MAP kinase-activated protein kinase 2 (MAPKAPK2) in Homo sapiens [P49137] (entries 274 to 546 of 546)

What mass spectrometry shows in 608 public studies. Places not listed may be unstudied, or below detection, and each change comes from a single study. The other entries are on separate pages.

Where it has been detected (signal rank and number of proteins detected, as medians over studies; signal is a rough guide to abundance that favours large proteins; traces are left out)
stratum corneum: no. 2400 of 3500 (1 study)
BJ-5ta cells: no. 3200 of 6400 (1 study)
skin: no. 2900 of 5200 (3 studies, 2500 to 3600)
HPNE cells: no. 2800 of 4900 (1 study)
NT2-D1 cells: no. 2800 of 4800 (1 study)
1321N1 cells: no. 4200 of 11000 (1 study)
HaCaT cells: no. 3700 of 8400 (3 studies, 2100 to 4000)
transplanted colon organoids: no. 3300 of 6700 (1 study)
LX-2 cells: no. 3400 of 7300 (2 studies, 2500 to 4400)
umbilical vein endothelial cells: no. 3200 of 6200 (2 studies, 3100 to 3300)
OPM-2 cells: no. 3600 of 8100 (1 study)
liver: no. 3300 of 6500 (4 studies, 2500 to 4700)
HEK293T cells: no. 3400 of 7000 (19 studies, middle half 2600 to 4100)
monocyte-derived macrophages: no. 3100 of 5800 (5 studies, 2400 to 3500)
colon goblet cells: no. 3300 of 6800 (1 study)
low-grade serous ovarian carcinoma cell lines: no. 3000 of 5500 (1 study)
mature monocyte-derived dendritic cells (Homo sapiens with human herpesvirus 2): no. 2500 of 3800 (1 study)
SW620 cells: no. 3300 of 6800 (3 studies, 3300 to 3400)
HD-MB03 cells: no. 2700 of 4300 (2 studies, 2400 to 2900)
TEX cells: no. 3400 of 6800 (1 study)
vertebra: no. 3100 of 5700 (1 study)
endometrium: no. 2600 of 4000 (1 study)
peripheral blood leukemia cells: no. 3100 of 5600 (2 studies, 2400 to 3800)
endothelial colony forming cells: no. 3800 of 8300 (1 study)
HUVEC: no. 3300 of 6500 (5 studies, 2300 to 5000)
embryoid bodies: no. 3500 of 7200 (1 study)
22Rv1 cells: no. 3200 of 6000 (4 studies, 1900 to 3700)
HT-29 cells: no. 3800 of 8300 (4 studies, 2400 to 4100)
A549-ACE2 cells (Homo sapiens with Severe acute respiratory syndrome coronavirus 2): no. 3200 of 5700 (3 studies, 2600 to 3600)
jejunal mucosa: no. 3400 of 6400 (1 study)
keratinocytes: no. 2900 of 4900 (1 study)
kidney cortex: no. 3300 of 6200 (1 study)
induced pluripotent stem cells: no. 3700 of 7800 (10 studies, middle half 2900 to 4400)
HEK293 cells: no. 3500 of 7100 (25 studies, middle half 3000 to 4000)
LM3 cells: no. 3100 of 5300 (1 study)
prostate cancer organoids: no. 3600 of 7100 (1 study)
SK-MEL-28 cells: no. 4400 of 11000 (1 study)
liver metastasis: no. 3600 of 7000 (1 study)
A549 cells: no. 3600 of 7300 (15 studies, middle half 2900 to 3900)
MFM223 and MDA-MB-231 cells: no. 3500 of 6900 (1 study)
iPSC-derived neural cells: no. 3900 of 8300 (1 study)
EGI-1 cells: no. 3200 of 5800 (1 study)
neural stem cells: no. 3900 of 8400 (2 studies, 3400 to 4500)
luminal progenitor cells: no. 3300 of 5800 (1 study)
A549-ACE2 cells: no. 3200 of 5700 (3 studies, 2700 to 3900)
SK-BR-3 cells: no. 3200 of 5600 (1 study)
jejunal enterocytes: no. 3400 of 6200 (1 study)
brain: no. 3400 of 6300 (1 study)
pancreatic stroma: no. 3100 of 5300 (1 study)
cervical squamous cell carcinoma cells: no. 3400 of 6300 (1 study)
Merkel cell carcinoma xenograft tumor (Homo sapiens with Mus musculus): no. 4400 of 11000 (1 study)
monocyte-derived mature dendritic cells: no. 2700 of 3800 (1 study)
KMS-34 cells: no. 2900 of 4700 (1 study)
monocyte-derived mature dendritic cells (Homo sapiens with Human alphaherpesvirus 2): no. 2700 of 3900 (1 study)
oral squamous cell carcinoma: no. 2900 of 4600 (1 study)
LPS141 cells: no. 3500 of 6600 (1 study)
thyroid gland: no. 2800 of 4100 (2 studies, 2700 to 2900)
KM12SM cells: no. 3600 of 6700 (1 study)
BT-474 cells: no. 3300 of 5800 (4 studies, 2400 to 5000)
colorectal cancer organoids: no. 3500 of 6300 (2 studies, 2900 to 4100)
HCT116 cells: no. 3800 of 7400 (9 studies, middle half 3700 to 4200)
double-positive cells: no. 3300 of 5800 (1 study)
Hep3B2.1-7 cells: no. 3600 of 6600 (1 study)
JJN-3 cells: no. 4100 of 8400 (1 study)
HT-1080 cells: no. 4100 of 8500 (2 studies, 3500 to 4700)
2-cell embryo: no. 3500 of 6100 (1 study)
H441 cells: no. 4000 of 7700 (2 studies, 3600 to 4300)
craniopharyngioma: no. 3300 of 5300 (1 study)
cortical organoids: no. 3200 of 4900 (1 study)
granulosa cells: no. 3400 of 5700 (1 study)
pancreas: no. 3300 of 5400 (2 studies, 2900 to 3700)
Panc 10.05 cells: no. 3400 of 5500 (1 study)
DLD-1 cells: no. 4300 of 8900 (3 studies, 2900 to 4500)
iPSC-derived midbrain dopaminergic neurons: no. 3700 of 6800 (2 studies, 3100 to 4400)
LS180 cells: no. 4700 of 11000 (1 study)
SW1990 cells: no. 3800 of 7000 (1 study)
endothelial cells: no. 3000 of 4300 (1 study)
PNT1A cells: no. 3300 of 5300 (1 study)
germinal vesicle oocytes: no. 3600 of 6000 (1 study)
HAP1 cells: no. 3900 of 7400 (4 studies, 2900 to 5000)
ovarian tumor: no. 3900 of 7300 (3 studies, 3000 to 4500)
DU145 cells: no. 3600 of 6200 (2 studies)
brain organoids (Homo sapiens with Oropouche virus): no. 3300 of 5200 (1 study)
Huh7 cells: no. 4200 of 8200 (5 studies, 2300 to 6100)
GP2d cells: no. 3800 of 6700 (1 study)
liver sinusoidal endothelial cells: no. 3800 of 6800 (1 study)
NCI-H2030 cells: no. 4100 of 7900 (1 study)
jejunal enteroids: no. 3800 of 6700 (1 study)
tonsil: no. 3300 of 5000 (1 study)
iPSC-derived neuronal cells: no. 4100 of 7600 (1 study)
exocrine pancreas parenchyma: no. 3600 of 5900 (1 study)
QBI-293 cells: no. 3900 of 7000 (1 study)
AC16 cells: no. 3800 of 6500 (2 studies, 3700 to 3900)
perirhinal cortex: no. 3300 of 4900 (1 study)
valve interstitial cells: no. 4200 of 7600 (1 study)
A549-ACE2 cells (Homo sapiens with Severe acute respiratory syndrome-related coronavirus): no. 3600 of 5700 (1 study)
HepG2 cells: no. 4300 of 8200 (9 studies, middle half 3300 to 4800)
T-ALL cells: no. 4100 of 7500 (1 study)
liver spheroids: no. 3700 of 5900 (1 study)
head and neck squamous cell carcinoma tumor: no. 4600 of 9200 (1 study)
neurons: no. 3700 of 5800 (1 study)
Huh7 cells (Homo sapiens with Severe acute respiratory syndrome coronavirus 2): no. 3700 of 5900 (2 studies, 2500 to 5000)
glioblastoma cells: no. 4100 of 7200 (3 studies, 3000 to 4600)
skull: no. 3500 of 5100 (1 study)
lung tumor: no. 4000 of 6600 (3 studies, 2800 to 4200)
RPMI-8226 cells: no. 3900 of 6200 (2 studies, 2900 to 4800)
D283 Med cells: no. 4800 of 9600 (1 study)
brain microvascular endothelial cells: no. 4000 of 6500 (2 studies, 2900 to 5000)
LGG275 astrocytoma cells: no. 3600 of 5300 (1 study)
thoracic aorta: no. 4100 of 6800 (1 study)
OV231 cells: no. 4200 of 7200 (1 study)
hepatic stellate cells: no. 4000 of 6400 (1 study)
cultured cancer cells: no. 4600 of 8300 (1 study)
Ewing sarcoma xenograft tumors (Homo sapiens with Mus musculus): no. 3800 of 5600 (1 study)
AsPC-1 cells: no. 4100 of 6700 (1 study)
HCT-15 cells: no. 3700 of 5400 (1 study)
H460 cells: no. 4100 of 6500 (1 study)
Calu-3 cells (Homo sapiens with Severe acute respiratory syndrome coronavirus 2): no. 4300 of 7400 (3 studies, 1900 to 4400)
SK-MEL-2 cells: no. 4500 of 8000 (1 study)
iPSC-derived neurons: no. 4600 of 8200 (2 studies, 3900 to 5300)
TT cells: no. 4600 of 8100 (1 study)
Flp-In 293 cells: no. 4500 of 7700 (1 study)
Calu-3 cells: no. 4400 of 7400 (2 studies, 4200 to 4700)
LP-1 cells: no. 4600 of 8100 (1 study)
peripheral blood AML blasts: no. 3900 of 5500 (1 study)
PSN1 cells: no. 4900 of 8900 (1 study)
CD8+ CAR-T cells: no. 4100 of 6400 (1 study)
A549 cells (Homo sapiens with Influenza A virus): no. 4900 of 8800 (2 studies, 4000 to 5700)
prefrontal cortex: no. 4800 of 8500 (1 study)
DKFZ-BT66 cells: no. 4000 of 5700 (1 study)
SNU-C5 cells: no. 4700 of 8000 (1 study)
colon cancer cells: no. 4200 of 6100 (1 study)
SNU-C5 cells (Homo sapiens with Escherichia coli): no. 5100 of 9100 (1 study)
kidney endothelial cells: no. 4900 of 8500 (1 study)
Panc-1 cells: no. 4400 of 6600 (5 studies, 3400 to 5600)
liver endothelial cells: no. 4900 of 8400 (1 study)
BLM cells: no. 4700 of 7700 (1 study)
blood outgrowth endothelial cells: no. 4900 of 8300 (1 study)
exocrine pancreas: no. 4500 of 6700 (1 study)
medulloblastoma tumor: no. 5000 of 8300 (1 study)
lung endothelial cells: no. 5100 of 8500 (1 study)
medulloblastoma: no. 4900 of 7700 (2 studies)
HMC3 cells: no. 5100 of 8200 (1 study)
brain endothelial cells: no. 5200 of 8500 (1 study)
SU.86.86 cells: no. 5000 of 7900 (1 study)
cardiac endothelial cells: no. 5200 of 8400 (1 study)
SW1463 cells: no. 5300 of 8600 (1 study)
pancreatic islets: no. 4800 of 6900 (1 study)
Flp-In T-REx 293 cells: no. 5300 of 8300 (1 study)
293T cells (Homo sapiens with Severe acute respiratory syndrome coronavirus 2): no. 5100 of 7600 (1 study)
aortic endothelial cells: no. 5400 of 8600 (1 study)
293T cells: no. 5200 of 7600 (1 study)
HEK293 Flp-In cells: no. 5700 of 8400 (1 study)

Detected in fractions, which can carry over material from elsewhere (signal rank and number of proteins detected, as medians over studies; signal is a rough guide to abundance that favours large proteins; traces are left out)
blood plasma, depleted of abundant proteins: no. 460 of 3900 (2 studies, 130 to 800)
engineered vascular tissue, ECM-enriched extract (guanidine): no. 1200 of 7800 (1 study)
engineered vascular tissue, soluble extract: no. 1400 of 8100 (1 study)
fibroblasts, cytosol: no. 1300 of 6100 (1 study)
fibroblasts, cytosol (Homo sapiens with Murine respirovirus): no. 1300 of 5900 (1 study)
Jurkat cells, extracellular vesicles: no. 1200 of 4600 (1 study)
BLaER1 cells, chromatin: no. 1400 of 4800 (1 study)
IMR-90 cells, insoluble fraction: no. 2000 of 7300 (1 study)

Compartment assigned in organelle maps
cytosol: HEK293 cells, SGBS adipocytes, SGBS preadipocytes, THP-1 cells, iPSC-CMs, CFBE41o- cells, A549 cells

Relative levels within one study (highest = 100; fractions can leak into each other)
haematopoietic and lymphoid cancer cell lines 100, kidney cancer cell lines 79, thyroid cancer cells 77, breast cancer cell lines 67, down to esophagus cancer cell lines 29
HCC1187 cells 100, LCC2 cells 79, HCC70 cells 69, HCC1954 cells 68, down to HCC1937 cells 44
Kupffer cells 100, liver sinusoidal endothelial cells 58, hepatic stellate cells 37, hepatocytes 10
foreskin fibroblasts 100, embryoid bodies 61, induced pluripotent stem cells 34
RKO cells 100, HT-29 cells 59, induced pluripotent stem cells 50
SIG-M5 cells 100, OCI-AML2 cells 77, MM6 cells 73, SKM-1 cells 71, down to HEL92.1.7 cells 23
Kasumi-2 cells 100, P30-OHKUBO cells 91, Kasumi-9 cells 90, COG-LL-402h cells 88, down to KARPAS-45 cells 27
Jurkat cells 100, SK-N-AS cells 70, HEK293T cells 62, CAL-33 cells 40
SNU-387 cells 100, PH5CH hepatocytes 69, HuH-6 cells 62, SNU-182 cells 59, down to PLC/PRF/5 cells 36
MCF7 cells 100, SK-MEL-147 cells 92, A431 cells 79, K562 cells 78, down to BLM cells 33
MIA PaCa-2 cells 100, Panc 10.05 cells 84, SW1990 cells 71, PANC-1 cells 63, down to HPAC cells 36
SNU-387 cells 100, PH5CH-LTm cells 74, PH5CH cells 69, PH5CM-LTb1 cells 68, down to PLC/PRF/5 cells 36
fractions of neural stem cells: cytosol 100, whole 85, nucleus 49

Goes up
surgically resected breast tissue from patients with triple-negative breast cancer; triple-negative breast tumor vs matched adjacent non-tumor tissue: 1.9-fold (n=9)
embryoid bodies differentiated from human hi12 iPSCs vs human hi12 induced pluripotent stem cells; embryoid bodies vs iPSCs: 1.7-fold (n=3)
microdissected parenchymal regions of pancreas from pancreatic ductal adenocarcinoma patients; neoplastic parenchyma vs histologically healthy acinar parenchyma: 2.3-fold (n=9)
human induced pluripotent stem cells undergoing hepatogenic differentiation; day 12 of hepatogenic differentiation vs day 0 undifferentiated: 2.4-fold (n=4)
human induced pluripotent stem cells undergoing hepatogenic differentiation; day 12 of HC3X differentiation vs day 0 undifferentiated: 1.9-fold (n=4)
H9 human embryonic stem cells differentiating into induced neurons by NGN2 induction; day 1 vs day 0 of neuronal differentiation: 1.8-fold (n=2)
H9 human embryonic stem cells differentiating into induced neurons by NGN2 induction; day 2 vs day 0 of neuronal differentiation: 2.3-fold (n=2)
H9 human embryonic stem cells differentiating into induced neurons by NGN2 induction; day 4 vs day 0 of neuronal differentiation: 2.1-fold (n=2)
H9 human embryonic stem cells differentiating into induced neurons by NGN2 induction; day 6 vs day 0 of neuronal differentiation: 2-fold (n=2); this study has 3 more such comparisons
human iPSC-derived endothelial cells vs human induced pluripotent stem cells; iPSC-derived endothelial cells (day 21) vs undifferentiated iPSCs: 2.7-fold (n=3)
human induced pluripotent stem cells differentiated into keratinocytes in culture; day 17 of differentiation vs day 0: 2-fold (n=5)
human KOLF2.1J iPSCs differentiated into neurons in culture; day 3 of neuronal differentiation vs undifferentiated iPSCs: 2.6-fold (n=5)
human NGN3-inducible iPSC-derived neurons (NGN3m line) differentiated in culture; day 1 vs day 0 of doxycycline-induced NGN3 differentiation: 2.5-fold (n=3)
human NGN3-inducible iPSC-derived neurons (NGN3m line) differentiated in culture; day 3 vs day 0 of doxycycline-induced NGN3 differentiation: 2.3-fold (n=3)
kidney organoids differentiated from human induced pluripotent stem cells; day 34 vs day 22 of differentiation: 1.9-fold (n=3)
immortalized human KM155C25 skeletal muscle satellite cells; differentiation day 3 (72 h) vs proliferating myoblasts (day -1): 1.4-fold (n=3)
liver tissue from patients with hepatocellular carcinoma; hepatocellular carcinoma tumor vs adjacent non-tumor tissue: 2.1-fold (n=124)
formalin-fixed paraffin-embedded liver tissue from patients with hepatocellular carcinoma; lymphocyte-rich hepatocellular carcinoma vs adjacent normal tissue: 2.3-fold (n=13)
human MCF10A cells; TGF-β1 (10 days) vs untreated: 1.4-fold (n=2)
human MDA-MB-231 breast cancer cells vs human MCF-10A breast epithelial cells; MDA-MB-231 triple-negative breast cancer cells vs non-tumorigenic MCF-10A cells: 7.6-fold (n=9)
human MO3.13 oligodendroglial cell line; PMA (96 h) vs untreated: 2.4-fold (n=3)
CD14+ monocytes purified from human peripheral blood and cultured 4 h in RPMI with 5% FCS; LPS (100 ng/ml, 4 h) vs unstimulated: 13-fold (n=5)
human ReNcell neural stem cells differentiated into neurons; day 3 vs day 0 of neuronal induction, 2D culture: 1.4-fold (n=2)
human ReNcell neural stem cells differentiated into neurons; day 8 vs day 0 of neuronal induction, 2D culture: 1.4-fold (n=2)
human ReNcell neural stem cells differentiated into neurons; day 18 vs day 0 of neuronal induction, 2D culture: 1.4-fold (n=2)
human SH-SY5Y neuroblastoma cells; FT671 vs DMSO, undifferentiated: 1.6-fold (n=3)
sonicate fluid from arthroplasty components removed at revision surgery from people; periprosthetic joint infection vs non-infectious arthroplasty failure: 7.5-fold (n=24)
human pluripotent stem cells differentiating into cerebral organoids; 4 days vs 0 min of differentiation: 1.3-fold (n=4)
human pluripotent stem cells differentiating into cerebral organoids; 8 days vs 0 min of differentiation: 1.4-fold (n=4)

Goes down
human A375 melanoma cells; CR-1-31-B (10 nM, 36 h) vs DMSO: 1.6-fold (n=4)
BRAF-inhibitor-resistant human A375R melanoma cells selected with PLX4032; CR-1-31-B (10 nM, 36 h) vs DMSO: 1.7-fold (n=4)
human A549 lung adenocarcinoma cells pre-treated with interferon alpha; RTCB knockout vs non-targeting control, both pre-treated with interferon alpha: 1.6-fold (n=4)
human A673 Ewing sarcoma cells with doxycycline-inducible EWSR1-FLI1 shRNA; doxycycline-induced EWSR1-FLI1 knockdown vs untreated: 1.7-fold (n=3)
extracellular vesicles isolated from human amniotic fluid; term vs second trimester gestation: 1.9-fold (n=6)
primary B cells isolated from human peripheral blood and cultured; EBV infection (2 days) vs uninfected: 1.7-fold (n=3)
brain tissue from human donors; c9+FTLD-TDP vs healthy control: 4.1-fold (n=10)
10-week cortical organoids differentiated from human induced pluripotent stem cells vs human induced pluripotent stem cells (UCLiOO017-A-1 line); cortical organoids (IDMA medium) vs undifferentiated iPSCs: 4.7-fold (n=3)
10-week cortical organoids differentiated from human induced pluripotent stem cells vs human induced pluripotent stem cells (UCLiOO017-A-1 line); cortical organoids (BrainPhys medium) vs undifferentiated iPSCs: 3.5-fold (n=3)
human neocortex-derived neuroepithelial stem cell cultures; 30 days of differentiation vs undifferentiated stem cells: 4.1-fold (n=3)
human neocortex-derived neuroepithelial stem cell cultures; 60 days of differentiation vs undifferentiated stem cells: 13-fold (n=3)
human neocortex-derived neuroepithelial stem cell cultures; 90 days of differentiation vs undifferentiated stem cells: 3.1-fold (n=3)
human neocortex-derived neuroepithelial stem cell cultures; 120 days of differentiation vs undifferentiated stem cells: 3.3-fold (n=2)
human DU145 prostate cancer cells; GC7 vs untreated: 1.7-fold (n=3)
human gingival fibroblasts cultured in vitro; HSV-1 infection 48 h vs 0 h: 1.5-fold (n=3)
human HEK293 cells; BI03058451 (1 µM, 24 h) vs DMSO: 1.8-fold (n=3)
human HEK293 cells; CC-885 (1 µM, 24 h) vs DMSO: 1.7-fold (n=3)
human HEK293 wild-type cells; hypoxia (1% O2, 1 week) vs normoxia (21% O2): 1.8-fold (n=3)
immature hepatocytes (day 16 of differentiation) derived from human embryonic stem cells; HNF4A DNA-binding domain deletion vs wild type, at day 16: 1.6-fold (n=4)
human HepG2 hepatoma cells; acetaminophen vs DMSO vehicle: 1.6-fold (n=3)
human induced pluripotent stem cells 201B7 vs human dermal fibroblasts HDF1388 in culture; iPSC 201B7 vs parental dermal fibroblasts: 2.1-fold (n=3)
human KOLF2.1J iPSCs differentiated into neurons in culture; day 10 of neuronal differentiation vs undifferentiated iPSCs: 1.5-fold (n=5)
human KOLF2.1J iPSCs differentiated into neurons in culture; day 14 of neuronal differentiation vs undifferentiated iPSCs: 2.7-fold (n=5)
human NGN3-inducible iPSC-derived neurons (NGN3m line) differentiated in culture; day 5 vs day 3 of doxycycline-induced NGN3 differentiation: 2.2-fold (n=3)
human Ff-I01 iPSCs differentiated into hepatocyte-like cells in 2D culture; day 17 of differentiation vs day 0 iPSCs: 2.7-fold (n=2)
human Ff-I01 iPSCs differentiated into hepatocyte-like cells in 2D culture; day 21 of differentiation vs day 0 iPSCs: 1.6-fold (n=3)
human K029A melanoma cells; chronic BRAF-inhibitor resistant vs parental, both DMSO-treated: 1.4-fold (n=3)
human LNCaP cells; compound T (48 h) vs DMSO: 2.1-fold (n=3)
pancreatic cells differentiated in vitro from human embryonic stem cell line HUES8; day 59 duct-like organoids vs day 13 pancreatic progenitors: 1.6-fold (n=3)
human PaTu-8902 pancreatic cancer cells; 500 nM brequinar (7 days) vs DMSO: 1.5-fold (n=3)
human PC3 cells; compound T (48 h) vs DMSO: 1.7-fold (n=3)
patient-derived SU-DIPGXIII diffuse midline glioma cells; FB23-2 (8 µM, 24 h) vs DMSO: quantified only in DMSO control (n=3)
PMA-differentiated human THP-1 macrophages; MVA infection (12 h) vs mock-infected (12 h): 1.4-fold (n=2)
PMA-differentiated human THP-1 macrophages; MVA infection with cytosine arabinoside (12 h) vs mock-infected (12 h): 1.3-fold (n=2)
PMA-differentiated human THP-1 macrophages vs human THP-1 cells; PMA-differentiated M0 macrophages vs undifferentiated THP-1 monocytes: 1.6-fold (n=3)
human U251 glioblastoma cells under continuous temozolomide treatment; temozolomide for 6 days vs untreated: 1.7-fold (n=5)
human UM-Chor1 chordoma cells expressing Cas9; TBXT-inhibiting DARPin D4 vs control DARPin E3_5, both with non-targeting sgRNA: 2-fold (n=3)

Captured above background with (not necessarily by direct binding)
Strep affinity pull-downs from human HEK293T cells; TwinStrep-AMPK alpha1 pull-down vs vector control pull-down: 4-fold (n=3)

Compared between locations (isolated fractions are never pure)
Homo sapiens; primary adipocytes vs stromal vascular fraction: 1.9-fold lower (n=7)
Homo sapiens; cancer-associated fibroblasts vs cancer cell lines: 2.3-fold higher (n=3)
Homo sapiens CD4+ T cells; nucleus vs cytosol, resting cells: 4.5-fold lower (n=3)
Homo sapiens CD4+ T cells; membrane/organelle fraction vs cytosol, resting cells: 3.3-fold lower (n=3)
Homo sapiens; fibroblasts vs iPSCs: 2.9-fold higher (n=3)
Homo sapiens; foreskin fibroblasts vs H9 embryonic stem cells: 1.5-fold higher (n=3)
Homo sapiens HEK293F cells; nuclear fraction vs cytoplasmic fraction: 1.6-fold lower (n=4)
Homo sapiens; HepG2 cells vs PH5CH hepatocytes: 1.8-fold lower (n=3)
Homo sapiens; liver sinusoidal endothelial cells vs hepatocytes: 4.2-fold higher (n=3)
extracellular vesicles from human MDA-MB-231 breast cancer cells; MoVes vs small EVs: 1.5-fold lower (n=3)
human neural stem cells; nucleus vs whole cell input: 1.6-fold lower (n=4)
human neural stem cells; nucleus vs cytosol: 2-fold lower (n=4)
Homo sapiens; hSYN1::dTomato+ neurons vs SOX2::EGFP+ progenitors at day 40: 1.4-fold lower (n=3)
Homo sapiens; hSYN1::dTomato+ neurons vs SOX2::EGFP+ progenitors at day 90: 1.4-fold lower (n=3)
Homo sapiens; hSYN1::dTomato+ neurons vs SOX2::EGFP+ progenitors at day 120: 1.5-fold lower (n=3)
Homo sapiens; ductal organoids vs exocrine tissue: quantified only in Ductal organoids (n=2)
Homo sapiens; PC3 vs 22RV1 cells, both vehicle controls in full medium: 5.1-fold higher (n=2)
Homo sapiens; RKO cells vs iPSCs: 2-fold higher (n=3)

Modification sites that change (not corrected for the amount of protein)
S9 phosphorylation (P49137): human cardiac myocytes (HCM) in culture; 10% serum (10 min) vs untreated: 1.8-fold higher (n=4)
S9 phosphorylation (P49137): human HaCaT cells; 10% serum (10 min) vs untreated: 1.6-fold higher (n=4)
T222 phosphorylation (P49137): human cardiac myocytes (HCM) in culture; 10% serum (10 min) vs untreated: 2-fold higher (n=4)
T222 phosphorylation (P49137): human ML-1 cells; 10% serum (10 min) vs untreated: 5.4-fold higher (n=4)
T226 phosphorylation (P49137): human cardiac myocytes (HCM) in culture; 10% serum (10 min) vs untreated: 11-fold higher (n=4)
T25 phosphorylation (P49137): human cardiac myocytes (HCM) in culture; 10% serum (10 min) vs untreated: 22-fold higher (n=4)
T25 phosphorylation (P49137): human ML-1 cells; 10% serum (10 min) vs untreated: 30-fold higher (n=4)
T334 phosphorylation (P49137): human cardiac myocytes (HCM) in culture; 10% serum (10 min) vs untreated: 5.1-fold higher (n=4)
T334 phosphorylation (P49137): human ML-1 cells; 10% serum (10 min) vs untreated: 30-fold higher (n=4)
T334 phosphorylation (P49137): human retinal pigment epithelial cells; USP7 inhibitor (2 h) vs untreated: 1.4-fold higher (n=3)
T334 phosphorylation (P49137): human retinal pigment epithelial cells; USP7 inhibitor (4 h) vs untreated: 1.6-fold higher (n=2)
Y367 phosphotyrosine (P49137): human TMD8 lymphoma cells expressing BTK; BTK L528W vs wild-type BTK, both DMSO-treated: 1.9-fold higher (n=2)
Y367 phosphotyrosine (P49137): human TMD8 lymphoma cells expressing BTK; pirtobrutinib vs DMSO in BTK L528W cells: 1.3-fold higher (n=3)